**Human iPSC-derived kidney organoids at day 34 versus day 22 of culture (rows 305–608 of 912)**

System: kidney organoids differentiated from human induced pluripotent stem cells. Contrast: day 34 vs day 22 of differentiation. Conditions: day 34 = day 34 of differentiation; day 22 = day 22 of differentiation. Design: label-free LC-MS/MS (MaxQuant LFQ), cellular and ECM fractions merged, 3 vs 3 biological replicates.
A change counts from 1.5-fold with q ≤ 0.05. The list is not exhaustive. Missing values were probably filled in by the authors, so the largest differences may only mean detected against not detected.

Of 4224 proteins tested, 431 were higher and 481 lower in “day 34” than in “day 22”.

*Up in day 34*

| gene | protein name | fold change | q |
| --- | --- | --- | --- |
| GNB4 | Guanine nucleotide-binding protein subunit beta-4 | 2.4x | 0.01 |
| FZD2 | Frizzled-2 | 2.4x | 0.0006 |
| FLRT2 | Leucine-rich repeat transmembrane protein FLRT2 | 2.4x | 0.0003 |
| NUDT3 | Diphosphoinositol polyphosphate phosphohydrolase 1 | 2.4x | 0.02 |
| ARHGEF1 | Rho guanine nucleotide exchange factor 1 | 2.4x | 0.005 |
| ANXA5 | Annexin A5 | 2.4x | 0.0002 |
| CNN3 | Calponin-3 | 2.4x | 0.001 |
| MYADM | Myeloid-associated differentiation marker | 2.3x | 0.008 |
| AKR1B1 | Aldo-keto reductase family 1 member B1 | 2.3x | 0.0008 |
| EPB41L2 | Band 4.1-like protein 2 | 2.3x | 0.001 |
| CAMK4 | Calcium/calmodulin-dependent protein kinase type IV | 2.3x | 0.02 |
| TUBA1C | Tubulin alpha-1C chain | 2.3x | 0.01 |
| CTSC | Dipeptidyl peptidase 1 | 2.3x | 0.0002 |
| CHMP6 | Charged multivesicular body protein 6 | 2.2x | 0.05 |
| MYLK | Myosin light chain kinase, smooth muscle | 2.2x | 0.001 |
| MIF | Macrophage migration inhibitory factor | 2.2x | 0.003 |
| HRC | Sarcoplasmic reticulum histidine-rich calcium-binding protein | 2.2x | 0.003 |
| STAT5B | Signal transducer and activator of transcription 5B | 2.2x | 0.007 |
| RPL35A | Large ribosomal subunit protein eL33 | 2.2x | 0.003 |
| ERLIN2 | Erlin-2 | 2.2x | 0.03 |
| GLUL | Glutamine synthetase | 2.2x | 0.001 |
| GART | Trifunctional purine biosynthetic protein adenosine-3 | 2.2x | 0.001 |
| AAK1 | AP2-associated protein kinase 1 | 2.2x | 0.04 |
| MAP2K6 | Dual specificity mitogen-activated protein kinase kinase 6 | 2.2x | 0.003 |
| ACOT7 | Cytosolic acyl coenzyme A thioester hydrolase | 2.2x | 0.006 |
| NUDT4/NUDT4B | Diphosphoinositol polyphosphate phosphohydrolase 2 | 2.2x | 0.04 |
| MVD | Diphosphomevalonate decarboxylase | 2.2x | 0.003 |
| TP53I3 | Quinone oxidoreductase PIG3 | 2.2x | 0.003 |
| IPO8 | Importin-8 | 2.2x | 0.02 |
| B3GLCT | Beta-1,3-glucosyltransferase | 2.2x | 0.02 |
| FKBP7 | Peptidyl-prolyl cis-trans isomerase FKBP7 | 2.1x | 0.001 |
| LPAR1 | Lysophosphatidic acid receptor 1 | 2.1x | 0.03 |
| CRMP1 | Dihydropyrimidinase-related protein 1 | 2.1x | 0.0006 |
| HDDC2 | 5'-deoxynucleotidase HDDC2 | 2.1x | 0.009 |
| TBC1D4 | TBC1 domain family member 4 | 2.1x | 0.03 |
| ANXA6 | Annexin A6 | 2.1x | 0.001 |
| TINAGL1 | Tubulointerstitial nephritis antigen-like | 2.1x | 0.005 |
| CDC42EP4 | Cdc42 effector protein 4 | 2.1x | 0.002 |
| HSP90AB2P | Putative heat shock protein HSP 90-beta 2 | 2.1x | 0.02 |
| DDAH1 | N(G),N(G)-dimethylarginine dimethylaminohydrolase 1 | 2.1x | 0.001 |
| XXYLT1 | Xyloside xylosyltransferase 1 | 2.1x | 0.008 |
| PBX2 | Pre-B-cell leukemia transcription factor 2 | 2.1x | 0.04 |
| RCN3 | Reticulocalbin-3 | 2.1x | 0.009 |
| MEIS1 | Homeobox protein Meis1 | 2.1x | 0.002 |
| ISG15 | Ubiquitin-like protein ISG15 | 2.1x | 0.02 |
| STMN1 | Stathmin | 2.1x | 0.003 |
| HSPB1 | Heat shock protein beta-1 | 2.1x | 0.0005 |
| TGM2 | Protein-glutamine gamma-glutamyltransferase 2 | 2.1x | 0.002 |
| NFKB1 | Nuclear factor NF-kappa-B p105 subunit | 2.1x | 0.004 |
| NUTF2 | Nuclear transport factor 2 | 2.1x | 0.009 |
| TPM4 | Tropomyosin alpha-4 chain | 2.1x | 0.006 |
| EFEMP2 | EGF-containing fibulin-like extracellular matrix protein 2 | 2.1x | 0.02 |
| SELENBP1 | Methanethiol oxidase | 2.1x | 0.0004 |
| CDK6 | Cyclin-dependent kinase 6 | 2.1x | 0.02 |
| SH3PXD2B | SH3 and PX domain-containing protein 2B | 2.1x | 0.003 |
| FLNA | Filamin-A | 2.1x | 0.0005 |
| NEK9 | Serine/threonine-protein kinase Nek9 | 2.1x | 0.003 |
| OGA | Protein O-GlcNAcase | 2.1x | 0.03 |
| ALCAM | CD166 antigen | 2.1x | 0.0005 |
| DKFZp686M0430 | Uncharacterized protein DKFZp686M0430 | 2x | 0.005 |
| GSTM2 | Glutathione S-transferase Mu 2 | 2x | 0.002 |
| TUBA1A/TUBA3D/TUBA3C/… | Tubulin alpha-1A chain | 2x | 0.001 |
| ADH1B/ADH1A | All-trans-retinol dehydrogenase [NAD(+)] ADH1B | 2x | 0.04 |
| PRKAR2B | cAMP-dependent protein kinase type II-beta regulatory subunit | 2x | 0.002 |
| SORD | Sorbitol dehydrogenase | 2x | 0.002 |
| FKBP14 | Peptidyl-prolyl cis-trans isomerase FKBP14 | 2x | 0.01 |
| LSM14B | Protein LSM14 homolog B | 2x | 0.02 |
| AKT1 | RAC-alpha serine/threonine-protein kinase | 2x | 0.003 |
| PYCR1 | Pyrroline-5-carboxylate reductase 1, mitochondrial | 2x | 0.001 |
| EPHB2 | Ephrin type-B receptor 2 | 2x | 0.01 |
| PEX5 | Peroxisomal targeting signal 1 receptor | 2x | 0.01 |
| DCPS | m7GpppX diphosphatase | 2x | 0.005 |
| TPM2 | Tropomyosin beta chain | 2x | 0.003 |
| NXN | Nucleoredoxin | 2x | 0.005 |
| ENPP1 | Ectonucleotide pyrophosphatase/phosphodiesterase family member 1 | 2x | 0.002 |
| CAP2 | Adenylyl cyclase-associated protein 2 | 2x | 0.03 |
| FTH1 | Ferritin heavy chain | 2x | 0.01 |
| PBX1 | Pre-B-cell leukemia transcription factor 1 | 2x | 0.001 |
| CLDN11 | Claudin-11 | 2x | 0.01 |
| CAPG | Macrophage-capping protein | 2x | 0.0009 |
| HMGB1/HMGB1P1 | High mobility group protein B1 | 1.9x | 0.009 |
| CALD1 | Caldesmon | 1.9x | 0.004 |
| SERPINB6 | Serpin B6 | 1.9x | 0.002 |
| NME2 | Nucleoside diphosphate kinase B | 1.9x | 0.0006 |
| IRGQ | Immunity-related GTPase family Q protein | 1.9x | 0.002 |
| CFL1 | Cofilin-1 | 1.9x | 0.002 |
| NDRG3 | Protein NDRG3 | 1.9x | 0.002 |
| ACAT2 | Acetyl-CoA acetyltransferase, cytosolic | 1.9x | 0.007 |
| UBE2E2/UBE2E3/UBE2E1 | Ubiquitin-conjugating enzyme E2 E2 | 1.9x | 0.007 |
| CNN2 | Calponin-2 | 1.9x | 0.003 |
| CBR1 | Carbonyl reductase [NADPH] 1 | 1.9x | 0.0007 |
| TRIP10 | Cdc42-interacting protein 4 | 1.9x | 0.02 |
| MAPKAPK2 | MAP kinase-activated protein kinase 2 | 1.9x | 0.02 |
| ELMO2 | Engulfment and cell motility protein 2 | 1.9x | 0.001 |
| ANXA3 | Annexin A3 | 1.9x | 0.002 |
| LXN | Latexin | 1.9x | 0.001 |
| FAM114A1 | Protein NOXP20 | 1.9x | 0.003 |
| ARPIN | Arpin | 1.9x | 0.02 |
| BAG2 | BAG family molecular chaperone regulator 2 | 1.9x | 0.04 |
| MCM6 | DNA replication licensing factor MCM6 | 1.9x | 0.003 |
| FLNC | Filamin-C | 1.9x | 0.002 |
| SOD1 | Superoxide dismutase [Cu-Zn] | 1.9x | 0.002 |
| FHL3 | Four and a half LIM domains protein 3 | 1.9x | 0.006 |
| NAGK | N-acetyl-D-glucosamine kinase | 1.9x | 0.002 |
| PRPS2 | Ribose-phosphate pyrophosphokinase 2 | 1.9x | 0.009 |
| FLNB | Filamin-B | 1.9x | 0.0007 |
| TBCD | Tubulin-specific chaperone D | 1.9x | 0.02 |
| ASL | Argininosuccinate lyase | 1.9x | 0.01 |
| TXN | Thioredoxin | 1.8x | 0.001 |
| LLGL1 | Lethal(2) giant larvae protein homolog 1 | 1.8x | 0.001 |
| WLS | Protein wntless homolog | 1.8x | 0.002 |
| FKBP5 | Peptidyl-prolyl cis-trans isomerase FKBP5 | 1.8x | 0.001 |
| CLIC4 | Chloride intracellular channel protein 4 | 1.8x | 0.001 |
| PMM2 | Phosphomannomutase 2 | 1.8x | 0.01 |
| ACTB | Actin, cytoplasmic 1 | 1.8x | 0.0009 |
| VDAC3 | Non-selective voltage-gated ion channel VDAC3 | 1.8x | 0.001 |
| HPRT1 | Hypoxanthine-guanine phosphoribosyltransferase | 1.8x | 0.001 |
| PGM1 | Phosphoglucomutase-1 | 1.8x | 0.002 |
| CRABP2 | Cellular retinoic acid-binding protein 2 | 1.8x | 0.005 |
| VCL | Vinculin | 1.8x | 0.002 |
| JPT1 | Jupiter microtubule associated homolog 1 | 1.8x | 0.02 |
| GPX7 | Glutathione peroxidase 7 | 1.8x | 0.02 |
| FASN | Fatty acid synthase | 1.8x | 0.001 |
| AARSD1 | Alanyl-tRNA editing protein Aarsd1 | 1.8x | 0.04 |
| SEC24D | Protein transport protein Sec24D | 1.8x | 0.001 |
| EIF4G3 | Eukaryotic translation initiation factor 4 gamma 3 | 1.8x | 0.01 |
| RCN1 | Reticulocalbin-1 | 1.8x | 0.001 |
| WIPI2 | WD repeat domain phosphoinositide-interacting protein 2 | 1.8x | 0.02 |
| DYNLT1 | Dynein light chain Tctex-type 1 | 1.8x | 0.03 |
| BARGIN | Bargin | 1.8x | 0.02 |
| MTCH1 | Mitochondrial carrier homolog 1 | 1.8x | 0.03 |
| AAMDC | Mth938 domain-containing protein | 1.8x | 0.04 |
| DDAH2 | Putative hydrolase DDAH2 | 1.8x | 0.0009 |
| NUDCD3 | NudC domain-containing protein 3 | 1.8x | 0.04 |
| FDPS | Farnesyl pyrophosphate synthase | 1.8x | 0.003 |
| GLO1 | Lactoylglutathione lyase | 1.8x | 0.0009 |
| PTGFRN | Prostaglandin F2 receptor negative regulator | 1.8x | 0.003 |
| DPYSL5 | Dihydropyrimidinase-related protein 5 | 1.8x | 0.003 |
| GGCT | Gamma-glutamylcyclotransferase | 1.8x | 0.002 |
| PFN2 | Profilin-2 | 1.8x | 0.007 |
| AIDA | Axin interactor, dorsalization-associated protein | 1.8x | 0.008 |
| PDIA5 | Protein disulfide-isomerase A5 | 1.8x | 0.02 |
| SEPTIN6 | Septin-6 | 1.8x | 0.02 |
| PREP | Prolyl endopeptidase | 1.7x | 0.002 |
| RPL13A | Large ribosomal subunit protein uL13 | 1.7x | 0.02 |
| CDK1 | Cyclin-dependent kinase 1 | 1.7x | 0.004 |
| MEX3D/MEX3B/MEX3C | RNA-binding protein MEX3D | 1.7x | 0.02 |
| IFIT5 | Interferon-induced protein with tetratricopeptide repeats 5 | 1.7x | 0.04 |
| TBCB | Tubulin-folding cofactor B | 1.7x | 0.01 |
| DVL2 | Segment polarity protein dishevelled homolog DVL-2 | 1.7x | 0.005 |
| P3H1 | Prolyl 3-hydroxylase 1 | 1.7x | 0.002 |
| PITPNB | Phosphatidylinositol transfer protein beta isoform | 1.7x | 0.003 |

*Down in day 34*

| symbol | protein | fold change | q |
| --- | --- | --- | --- |
| ACAA2 | 3-ketoacyl-CoA thiolase, mitochondrial | 2.3x | 0.0007 |
| GBA1 | Lysosomal acid glucosylceramidase | 2.3x | 0.001 |
| ABCD3 | ATP-binding cassette sub-family D member 3 | 2.3x | 0.02 |
| PON2 | Serum paraoxonase/arylesterase 2 | 2.3x | 0.0007 |
| RMND1 | Required for meiotic nuclear division protein 1 homolog | 2.3x | 0.01 |
| NDUFB10 | NADH dehydrogenase [ubiquinone] 1 beta subcomplex subunit 10 | 2.3x | 0.02 |
| BCL2L1 | Bcl-2-like protein 1 | 2.2x | 0.01 |
| CPD | Carboxypeptidase D | 2.2x | 0.0007 |
| PARD6B | Partitioning defective 6 homolog beta | 2.2x | 0.02 |
| ATP1B1 | Sodium/potassium-transporting ATPase subunit beta-1 | 2.2x | 0.0004 |
| AGRN | Agrin | 2.2x | 0.001 |
| ACY1 | Aminoacylase-1 | 2.2x | 0.0008 |
| ACSL1 | Long-chain-fatty-acid--CoA ligase 1 | 2.2x | 0.01 |
| MT-CO1 | Cytochrome c oxidase subunit 1 | 2.2x | 0.009 |
| TPPP3 | Tubulin polymerization-promoting protein family member 3 | 2.2x | 0.001 |
| SPTLC2 | Serine palmitoyltransferase 2 | 2.2x | 0.02 |
| GOLM1 | Golgi membrane protein 1 | 2.2x | 0.004 |
| DHX8 | ATP-dependent RNA helicase DHX8 | 2.2x | 0.03 |
| IGF2BP1 | Insulin-like growth factor 2 mRNA-binding protein 1 | 2.2x | 0.005 |
| CLYBL | Citramalyl-CoA lyase, mitochondrial | 2.1x | 0.03 |
| TMEM106B | Transmembrane protein 106B | 2.1x | 0.05 |
| CAT | Catalase | 2.1x | 0.001 |
| MT-CO2 | Cytochrome c oxidase subunit 2 | 2.1x | 0.005 |
| ATP5F1EP2/ATP5F1E | ATP synthase subunit epsilon-like protein, mitochondrial | 2.1x | 0.003 |
| SLC7A5/SLC7A7 | Large neutral amino acids transporter small subunit 1 | 2.1x | 0.05 |
| SLC38A10 | Solute carrier family 38 member 10 | 2.1x | 0.03 |
| GPSM1 | G-protein-signaling modulator 1 | 2.1x | 0.01 |
| HSPA12A | Heat shock 70 kDa protein 12A | 2.1x | 0.0006 |
| NDUFB6 | NADH dehydrogenase [ubiquinone] 1 beta subcomplex subunit 6 | 2.1x | 0.03 |
| SELENOT | Thioredoxin reductase-like selenoprotein T | 2.1x | 0.02 |
| ABHD12 | Lysophosphatidylserine lipase ABHD12 | 2.1x | 0.03 |
| B7Z532 | 60 kDa heat shock protein, mitochondrial | 2.1x | 0.02 |
| SLC3A2 | Amino acid transporter heavy chain SLC3A2 | 2.1x | 0.0009 |
| DTNA | Dystrobrevin alpha | 2.1x | 0.01 |
| BAIAP2 | BAR/IMD domain-containing adapter protein 2 | 2.1x | 0.01 |
| FABP3 | Fatty acid-binding protein, heart | 2.1x | 0.02 |
| CRAT | Carnitine O-acetyltransferase | 2.1x | 0.002 |
| TMEM192 | Transmembrane protein 192 | 2.1x | 0.01 |
| LEMD3 | Inner nuclear membrane protein Man1 | 2.1x | 0.02 |
| TMEM245 | Transmembrane protein 245 | 2.1x | 0.002 |
| GSTK1 | Glutathione S-transferase kappa 1 | 2.1x | 0.0008 |
| ESYT2 | Extended synaptotagmin-2 | 2.1x | 0.0008 |
| B4DE59 | cDNA FLJ60424, highly similar to Junction plakoglobin | 2.1x | 0.005 |
| COX4I1 | Cytochrome c oxidase subunit 4 isoform 1, mitochondrial | 2.1x | 0.003 |
| PTPN1 | Tyrosine-protein phosphatase non-receptor type 1 | 2.1x | 0.002 |
| HDHD3 | Haloacid dehalogenase-like hydrolase domain-containing protein 3 | 2.1x | 0.01 |
| HSDL2 | Hydroxysteroid dehydrogenase-like protein 2 | 2.1x | 0.0005 |
| AIFM1 | Apoptosis-inducing factor 1, mitochondrial | 2x | 0.003 |
| PCK2 | Phosphoenolpyruvate carboxykinase [GTP], mitochondrial | 2x | 0.001 |
| ACADVL | Very long-chain specific acyl-CoA dehydrogenase, mitochondrial | 2x | 0.0007 |
| DUSP23 | Dual specificity protein phosphatase 23 | 2x | 0.005 |
| NDUFA7 | NADH dehydrogenase [ubiquinone] 1 alpha subcomplex subunit 7 | 2x | 0.03 |
| SNX27 | Sorting nexin-27 | 2x | 0.003 |
| ATP1A1 | Sodium/potassium-transporting ATPase subunit alpha-1 | 2x | 0.001 |
| MRPS31 | Small ribosomal subunit protein mS31 | 2x | 0.005 |
| TMX1 | Thioredoxin-related transmembrane protein 1 | 2x | 0.0007 |
| CLU | Clusterin | 2x | 0.01 |
| EPB41L5 | Band 4.1-like protein 5 | 2x | 0.007 |
| B4GAT1 | Beta-1,4-glucuronyltransferase 1 | 2x | 0.01 |
| SLC25A13 | Electrogenic aspartate/glutamate antiporter SLC25A13, mitochondrial | 2x | 0.0006 |
| LSR | Lipolysis-stimulated lipoprotein receptor | 2x | 0.005 |
| EFNB1 | Ephrin-B1 | 2x | 0.001 |
| CENPV | Centromere protein V | 2x | 0.003 |
| TMBIM6 | Bax inhibitor 1 | 2x | 0.001 |
| DEPTOR | DEP domain-containing mTOR-interacting protein | 2x | 0.04 |
| CENPC | Centromere protein C | 2x | 0.01 |
| NUP98 | Nuclear pore complex protein Nup98-Nup96 | 2x | 0.03 |
| NDUFA11 | NADH dehydrogenase [ubiquinone] 1 alpha subcomplex subunit 11 | 2x | 0.005 |
| SCAMP3 | Secretory carrier-associated membrane protein 3 | 2x | 0.001 |
| BANF1 | Barrier-to-autointegration factor | 2x | 0.01 |
| MBLAC2 | Acyl-coenzyme A thioesterase MBLAC2 | 2x | 0.03 |
| EHD4 | EH domain-containing protein 4 | 2x | 0.003 |
| FLOT2 | Flotillin-2 | 2x | 0.003 |
| SCP2 | Sterol carrier protein 2 | 2x | 0.002 |
| MBOAT7 | Membrane-bound acylglycerophosphatidylinositol O-acyltransferase MBOAT7 | 2x | 0.001 |
| ECI1 | Enoyl-CoA delta isomerase 1, mitochondrial | 2x | 0.0007 |
| ERH | Enhancer of rudimentary homolog | 2x | 0.01 |
| MCCC1 | Methylcrotonoyl-CoA carboxylase subunit alpha, mitochondrial | 2x | 0.003 |
| LARS2 | Leucine--tRNA ligase, mitochondrial | 2x | 0.02 |
| FAH | Fumarylacetoacetase | 2x | 0.002 |
| ATP6AP1 | V-type proton ATPase subunit S1 | 1.9x | 0.005 |
| MRPS25 | Small ribosomal subunit protein mS25 | 1.9x | 0.03 |
| ETFB | Electron transfer flavoprotein subunit beta | 1.9x | 0.001 |
| NDUFA8 | NADH dehydrogenase [ubiquinone] 1 alpha subcomplex subunit 8 | 1.9x | 0.004 |
| BPHL | Serine hydrolase BPHL | 1.9x | 0.003 |
| ACO2 | Aconitate hydratase, mitochondrial | 1.9x | 0.0006 |
| CPT2 | Carnitine O-palmitoyltransferase 2, mitochondrial | 1.9x | 0.002 |
| SPRYD4 | SPRY domain-containing protein 4 | 1.9x | 0.01 |
| ATP5PD | ATP synthase peripheral stalk subunit d, mitochondrial | 1.9x | 0.002 |
| TUSC3 | Dolichyl-diphosphooligosaccharide--protein glycosyltransferase subunit TUSC3 | 1.9x | 0.02 |
| NES | Nestin | 1.9x | 0.004 |
| EPHX1 | Epoxide hydrolase 1 | 1.9x | 0.0007 |
| PEX11B | Peroxisomal membrane protein 11B | 1.9x | 0.02 |
| DNAJC19 | Mitochondrial import inner membrane translocase subunit TIM14 | 1.9x | 0.02 |
| MPC2 | Mitochondrial pyruvate carrier 2 | 1.9x | 0.002 |
| SFPQ | Splicing factor, proline- and glutamine-rich | 1.9x | 0.004 |
| NDUFV3 | NADH dehydrogenase [ubiquinone] flavoprotein 3, mitochondrial | 1.9x | 0.03 |
| UQCR10 | Cytochrome b-c1 complex subunit 9 | 1.9x | 0.01 |
| ABHD11 | sn-1-specific diacylglycerol lipase ABHD11 | 1.9x | 0.002 |
| SARNP | SAP domain-containing ribonucleoprotein | 1.9x | 0.003 |
| ARMCX3 | Armadillo repeat-containing X-linked protein 3 | 1.9x | 0.005 |
| EEF1A2 | Elongation factor 1-alpha 2 | 1.9x | 0.05 |
| LAMC1 | Laminin subunit gamma-1 | 1.9x | 0.03 |
| TECR | Very-long-chain enoyl-CoA reductase | 1.9x | 0.002 |
| COIL | Coilin | 1.9x | 0.008 |
| NDUFA13 | NADH dehydrogenase [ubiquinone] 1 alpha subcomplex subunit 13 | 1.9x | 0.003 |
| STT3B | Dolichyl-diphosphooligosaccharide--protein glycosyltransferase subunit STT3B | 1.9x | 0.001 |
| KGD4 | Alpha-ketoglutarate dehydrogenase component 4 | 1.9x | 0.02 |
| MRPL43 | Large ribosomal subunit protein mL43 | 1.9x | 0.005 |
| NDRG1 | Protein NDRG1 | 1.9x | 0.004 |
| CTSZ | Cathepsin Z | 1.9x | 0.007 |
| ZFPL1 | Zinc finger protein-like 1 | 1.9x | 0.01 |
| MAGT1 | Dolichyl-diphosphooligosaccharide--protein glycosyltransferase subunit MAGT1 | 1.8x | 0.004 |
| UQCC1 | Ubiquinol-cytochrome c reductase complex assembly factor 1 | 1.8x | 0.03 |
| EXOSC8 | Exosome complex component RRP43 | 1.8x | 0.003 |
| MCCC2 | Methylcrotonoyl-CoA carboxylase beta chain, mitochondrial | 1.8x | 0.003 |
| SDHD | Succinate dehydrogenase [ubiquinone] cytochrome b small subunit, mitochondrial | 1.8x | 0.01 |
| NDUFS6 | NADH dehydrogenase [ubiquinone] iron-sulfur protein 6, mitochondrial | 1.8x | 0.02 |
| P3H2 | Prolyl 3-hydroxylase 2 | 1.8x | 0.03 |
| SLC25A4 | ADP/ATP translocase 1 | 1.8x | 0.0007 |
| GLUD1 | Glutamate dehydrogenase 1, mitochondrial | 1.8x | 0.001 |
| ACADM | Medium-chain specific acyl-CoA dehydrogenase, mitochondrial | 1.8x | 0.005 |
| MT-CO3 | Cytochrome c oxidase subunit 3 | 1.8x | 0.04 |
| LCLAT1 | Lysocardiolipin acyltransferase 1 | 1.8x | 0.005 |
| NECTIN2 | Nectin-2 | 1.8x | 0.005 |
| IGFBP7 | Insulin-like growth factor-binding protein 7 | 1.8x | 0.003 |
| B3KW79 | Carboxypeptidase | 1.8x | 0.005 |
| TOR1AIP2 | Torsin-1A-interacting protein 2 | 1.8x | 0.009 |
| RAB6B | Ras-related protein Rab-6B | 1.8x | 0.02 |
| GATD3 | Glutamine amidotransferase-like class 1 domain-containing protein 3, mitochondrial | 1.8x | 0.002 |
| SNCA | Alpha-synuclein | 1.8x | 0.01 |
| TSPAN6 | Tetraspanin-6 | 1.8x | 0.01 |
| PPIG | Peptidyl-prolyl cis-trans isomerase G | 1.8x | 0.02 |
| JUP | Junction plakoglobin | 1.8x | 0.002 |
| CWC22 | Pre-mRNA-splicing factor CWC22 homolog | 1.8x | 0.02 |
| ALDH5A1 | Succinate-semialdehyde dehydrogenase, mitochondrial | 1.8x | 0.003 |
| OCIAD1 | OCIA domain-containing protein 1 | 1.8x | 0.006 |
| DHRS1 | Dehydrogenase/reductase SDR family member 1 | 1.8x | 0.02 |
| MRPL38 | Large ribosomal subunit protein mL38 | 1.8x | 0.04 |
| FAM162A | Protein FAM162A | 1.8x | 0.002 |
| GNAO1 | Guanine nucleotide-binding protein G(o) subunit alpha | 1.8x | 0.05 |
| MTCH2 | Mitochondrial carrier homolog 2 | 1.8x | 0.001 |
| SCO1 | Protein SCO1 homolog, mitochondrial | 1.8x | 0.04 |
| ECHS1 | Enoyl-CoA hydratase, mitochondrial | 1.8x | 0.001 |
| RDX | Radixin | 1.8x | 0.01 |
| IQGAP2 | Ras GTPase-activating-like protein IQGAP2 | 1.8x | 0.001 |
| TOM1L2 | TOM1-like protein 2 | 1.8x | 0.05 |
| RBM15 | RNA-binding protein 15 | 1.8x | 0.03 |
| ACSF3 | Malonate--CoA ligase ACSF3, mitochondrial | 1.8x | 0.03 |
| DARS2 | Aspartate--tRNA ligase, mitochondrial | 1.8x | 0.004 |
| BPNT2 | Golgi-resident adenosine 3',5'-bisphosphate 3'-phosphatase | 1.8x | 0.006 |
| PDHX | Pyruvate dehydrogenase protein X component, mitochondrial | 1.8x | 0.02 |